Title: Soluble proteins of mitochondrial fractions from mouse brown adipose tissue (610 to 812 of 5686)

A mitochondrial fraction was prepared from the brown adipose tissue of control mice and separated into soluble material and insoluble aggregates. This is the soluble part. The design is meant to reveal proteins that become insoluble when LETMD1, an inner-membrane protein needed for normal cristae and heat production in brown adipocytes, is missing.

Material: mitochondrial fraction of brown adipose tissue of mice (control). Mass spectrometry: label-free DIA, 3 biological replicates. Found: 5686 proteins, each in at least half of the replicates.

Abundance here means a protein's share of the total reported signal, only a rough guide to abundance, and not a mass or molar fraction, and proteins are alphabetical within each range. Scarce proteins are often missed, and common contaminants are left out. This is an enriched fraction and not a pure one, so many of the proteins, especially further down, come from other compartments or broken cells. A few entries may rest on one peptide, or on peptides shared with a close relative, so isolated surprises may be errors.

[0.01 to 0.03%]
  Aacs, Acetoacetyl-CoA synthetase
  Abcb10, ATP-binding cassette sub-family B member 10, mitochondrial
  Abcd2, ATP-binding cassette sub-family D member 2
  Acadsb, Short/branched chain specific acyl-CoA dehydrogenase, mitochondrial
  Acat2, Acetyl-CoA acetyltransferase, cytosolic
  Aco1, Cytoplasmic aconitate hydratase
  Acot2, Acyl-coenzyme A thioesterase 2, mitochondrial
  Acp2, Lysosomal acid phosphatase
  Acsl5, Long-chain-fatty-acid--CoA ligase 5
  Acta2, Actin, aortic smooth muscle
  Adh1, Alcohol dehydrogenase 1
  Adhfe1, Hydroxyacid-oxoacid transhydrogenase, mitochondrial
  Afg3l1, Mitochondrial inner membrane m-AAA protease component AFG3L1
  Agpat1, 1-acyl-sn-glycerol-3-phosphate acyltransferase
  Akap1, A-kinase anchor protein 1, mitochondrial
  Aldh3a2, Aldehyde dehydrogenase family 3 member A2
  Aldh9a1, 4-trimethylaminobutyraldehyde dehydrogenase
  Ap2a2, AP-2 complex subunit alpha-2
  Ap3b1, AP-3 complex subunit beta-1
  Apoc3, Apolipoprotein C-III
  Apoe, Apolipoprotein E
  Aqp7, Aquaporin-7
  Arf1, ADP-ribosylation factor 1
  Arl6ip5, PRA1 family protein 3
  Asah1, Acid ceramidase
  Atp2a2, Sarcoplasmic/endoplasmic reticulum calcium ATPase 2
  Atp2a3, Sarcoplasmic/endoplasmic reticulum calcium ATPase 3
  Bcs1l, Mitochondrial chaperone BCS1
  Bgn, Biglycan
  C3, Complement C3
  Cand1, Cullin-associated NEDD8-dissociated protein 1
  Casq1, Calsequestrin-1
  Cbr4, 3-oxoacyl-[acyl-carrier-protein] reductase
  Ccdc47, PAT complex subunit CCDC47
  Ccdc51, Mitochondrial potassium channel
  Ccdc90b, Coiled-coil domain-containing protein 90B, mitochondrial
  Chpt1, Cholinephosphotransferase 1
  Clpp, ATP-dependent Clp protease proteolytic subunit, mitochondrial
  Cmpk1, UMP-CMP kinase
  Comt, Catechol O-methyltransferase
  Coq10a, Coenzyme Q10A
  Coq7, NADPH-dependent 3-demethoxyubiquinone 3-hydroxylase, mitochondrial
  Cox7a2l, Cytochrome c oxidase subunit 7A-related protein, mitochondrial
  Cox8b, Cytochrome c oxidase subunit 8B, mitochondrial
  Cspg4, Chondroitin sulfate proteoglycan 4
  Cuta, Protein CutA
  Dad1, Dolichyl-diphosphooligosaccharide--protein glycosyltransferase subunit DAD1
  Dap3, Small ribosomal subunit protein mS29
  Ddx5, Probable ATP-dependent RNA helicase DDX5
  Des, Desmin
  Dhrs1, Dehydrogenase/reductase SDR family member 1
  Dnajc19, Mitochondrial import inner membrane translocase subunit TIM14
  Dynll2, Dynein light chain 2, cytoplasmic
  Dynlrb1, Dynein light chain roadblock-type 1
  Ehd3, EH domain-containing protein 3
  Eif1, Eukaryotic translation initiation factor 1
  Eif4a2, Eukaryotic initiation factor 4A-II
  Emc1, ER membrane protein complex subunit 1
  Emc6, ER membrane protein complex subunit 6
  Epb42, Protein 4.2
  Erlin2, Erlin-2
  Etf1, Eukaryotic peptide chain release factor subunit 1
  F2, Prothrombin
  Fabp3, Fatty acid-binding protein, heart
  Fam210a, Protein FAM210A
  Fdxr, NADPH:adrenodoxin oxidoreductase, mitochondrial
  Fech, Ferrochelatase, mitochondrial
  Frmd4a, FERM domain-containing protein 4A
  Fundc2, FUN14 domain-containing protein 2
  Get3, ATPase GET3
  Glul, Glutamine synthetase
  Gnai2, Guanine nucleotide-binding protein G(i) subunit alpha-2
  Gnao1, Guanine nucleotide-binding protein G(o) subunit alpha
  Gnb2, Guanine nucleotide-binding protein G(I)/G(S)/G(T) subunit beta-2
  Gpd1l, Glycerol-3-phosphate dehydrogenase 1-like protein
  Gpi, Glucose-6-phosphate isomerase
  Gstm1, Glutathione S-transferase Mu 1
  Gstz1, Maleylacetoacetate isomerase
  H2-K1, H-2 class I histocompatibility antigen, K-B alpha chain
  Hdlbp, Vigilin
  Hebp1, Heme-binding protein 1
  Higd1a, HIG1 domain family member 1A, mitochondrial
  Hk1, Hexokinase-1
  Hmgcl, Hydroxymethylglutaryl-CoA lyase, mitochondrial
  Hsp90ab1, Heat shock protein HSP 90-beta
  Isca2, Iron-sulfur cluster assembly 2 homolog, mitochondrial
  Kgd4, Alpha-ketoglutarate dehydrogenase component 4
  L2hgdh, L-2-hydroxyglutarate dehydrogenase, mitochondrial
  Lamb1, Laminin subunit beta-1
  Lamc1, Laminin subunit gamma-1
  Ldhd, Probable D-lactate dehydrogenase, mitochondrial
  Lgals12, Galectin-12
  Lpcat3, Lysophospholipid acyltransferase 5
  Lrpap1, Alpha-2-macroglobulin receptor-associated protein
  Lsm2, U6 snRNA-associated Sm-like protein LSm2
  Ly6c1, Lymphocyte antigen 6C1
  Mcee, Methylmalonyl-CoA epimerase, mitochondrial
  Mcm4, DNA replication licensing factor MCM4
  Mgst3, Glutathione S-transferase 3, mitochondrial
  Micos13, MICOS complex subunit MIC13
  Mlec, Malectin
  Mme, Neprilysin
  Mogs, Mannosyl-oligosaccharide glucosidase
  Mpdu1, Mannose-P-dolichol utilization defect 1 protein
  Mrpl14, Large ribosomal subunit protein uL14m
  Mrpl37, Large ribosomal subunit protein mL37
  Mrpl46, Large ribosomal subunit protein mL46
  Mrpl9, Large ribosomal subunit protein bL9m
  Mrps14, Small ribosomal subunit protein uS14m
  Mrps22, Small ribosomal subunit protein mS22
  Mrps5, Small ribosomal subunit protein uS5m
  Mrps7, Small ribosomal subunit protein uS7m
  Mtatp8, ATP synthase F(0) complex subunit 8
  Mtch1, Mitochondrial carrier homolog 1
  Mtco1, Cytochrome c oxidase subunit 1
  Mtdh, Protein LYRIC
  Mtfr1l, Mitochondrial fission regulator 1-like
  Mtif2, Translation initiation factor IF-2, mitochondrial
  Myo9a, Unconventional myosin-IXa
  Naca, Nascent polypeptide-associated complex subunit alpha, muscle-specific form
  Napg, Gamma-soluble NSF attachment protein
  Ndufaf3, NADH dehydrogenase [ubiquinone] 1 alpha subcomplex assembly factor 3
  Ndufaf4, NADH dehydrogenase [ubiquinone] 1 alpha subcomplex assembly factor 4
  Nomo1, BOS complex subunit NOMO1
  Npc1, NPC intracellular cholesterol transporter 1
  Nras, GTPase NRas
  Nxf2, Nuclear RNA export factor 2
  Ogn, Mimecan
  Opa3, Optic atrophy 3 protein homolog
  Osbpl9, Oxysterol-binding protein-related protein 9
  Oxct1, Succinyl-CoA:3-ketoacid coenzyme A transferase 1, mitochondrial
  Pcbp1, Poly(rC)-binding protein 1
  Pcbp2, Poly(rC)-binding protein 2
  Pdia4, Protein disulfide-isomerase A4
  Pdp2, [Pyruvate dehydrogenase [acetyl-transferring]]-phosphatase 2, mitochondrial
  Pet100, Protein PET100 homolog, mitochondrial
  Phlda3, Pleckstrin homology-like domain family A member 3
  Phyh, Phytanoyl-CoA dioxygenase, peroxisomal
  Pklr, Pyruvate kinase
  Plin3, Perilipin-3
  Pmpcb, Mitochondrial-processing peptidase subunit beta
  Pnkd, Probable hydrolase PNKD
  Pnpla2, Patatin-like phospholipase domain-containing protein 2
  Ppa1, Inorganic pyrophosphatase
  Ppp2r1a, Serine/threonine-protein phosphatase 2A 65 kDa regulatory subunit A alpha isoform
  Preb, Guanine nucleotide-exchange factor SEC12
  Prkar2b, cAMP-dependent protein kinase type II-beta regulatory subunit
  Prodh, Proline dehydrogenase 1, mitochondrial
  Pxmp4, Peroxisomal membrane protein 4
  Q8CDN1, Uncharacterized protein C3orf20 homolog
  Rab1b, Ras-related protein Rab-1B
  Rab21, Ras-related protein Rab-21
  Rab2b, Ras-related protein Rab-2B
  Rab5b, Ras-related protein Rab-5B
  Rhot1, Mitochondrial Rho GTPase 1
  Rida, 2-iminobutanoate/2-iminopropanoate deaminase
  Rpl15, Large ribosomal subunit protein eL15
  Rpl17, Large ribosomal subunit protein uL22
  Rpl21, Large ribosomal subunit protein eL21
  Rpl22, Large ribosomal subunit protein eL22
  Rpl27, Large ribosomal subunit protein eL27
  Rpl30, Large ribosomal subunit protein eL30
  Rpl8, Large ribosomal subunit protein uL2
  Rpl9, Large ribosomal subunit protein uL6
  Rpn2, Dolichyl-diphosphooligosaccharide--protein glycosyltransferase subunit 2
  Rps11, Small ribosomal subunit protein uS17
  Rps2, Small ribosomal subunit protein uS5
  Rps21, Small ribosomal subunit protein eS21
  Rps24, Small ribosomal subunit protein eS24
  Rrbp1, Ribosome-binding protein 1
  Scd1, Acyl-CoA desaturase 1
  Sdr39u1, Epimerase family protein SDR39U1
  Sec22b, Vesicle-trafficking protein SEC22b
  Slc25a10, Mitochondrial dicarboxylate carrier
  Slc3a2, Amino acid transporter heavy chain SLC3A2
  Slirp, SRA stem-loop-interacting RNA-binding protein, mitochondrial
  Smim20, Small integral membrane protein 20
  Spg7, Mitochondrial inner membrane m-AAA protease component paraplegin
  Sqor, Sulfide:quinone oxidoreductase, mitochondrial
  Srl, Sarcalumenin
  Stx12, Syntaxin-12
  Surf1, Surfeit locus protein 1
  Tamm41, Phosphatidate cytidylyltransferase, mitochondrial
  Tbrg4, FAST kinase domain-containing protein 4
  Timm22, Mitochondrial import inner membrane translocase subunit Tim22
  Tm9sf3, Transmembrane 9 superfamily member 3
  Tmco1, Calcium load-activated calcium channel
  Tmem186, Transmembrane protein 186
  Tmem205, Transmembrane protein 205
  Tmem43, Transmembrane protein 43
  Tmem79, Transmembrane protein 79
  Tomm6, Mitochondrial import receptor subunit TOM6 homolog
  Tsfm, Elongation factor Ts, mitochondrial
  Tspan18, Tetraspanin-18
  Txn2, Thioredoxin, mitochondrial
  Vat1, Synaptic vesicle membrane protein VAT-1 homolog
  Vim, Vimentin
  Vkorc1, Vitamin K epoxide reductase complex subunit 1
  Vrk1, Serine/threonine-protein kinase VRK1
  Xdh, Xanthine dehydrogenase/oxidase
  Ywhab, 14-3-3 protein beta/alpha
  Ywhae, 14-3-3 protein epsilon
  Ywhaz, 14-3-3 protein zeta/delta